## yhgD, Uncharacterized HTH-type transcriptional regulator YhgD, Bacillus subtilis

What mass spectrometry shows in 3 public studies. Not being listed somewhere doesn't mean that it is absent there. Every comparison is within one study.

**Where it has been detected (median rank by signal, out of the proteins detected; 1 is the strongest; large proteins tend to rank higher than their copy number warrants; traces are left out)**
cultured cells: no. 970 of 1800 (1 study)

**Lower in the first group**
3% ethanol (60 min) vs untreated, in stressosome deletion strain [Bacillus subtilis PY79 cells with clean deletion of rsbRA-rsbS and all other stressosome components]: quantified only in Deletion untreated (n=3)
20 h vs 8 h of biofilm growth [pellicle biofilm of Bacillus subtilis NCIB 3610]: 1.5× (n=3)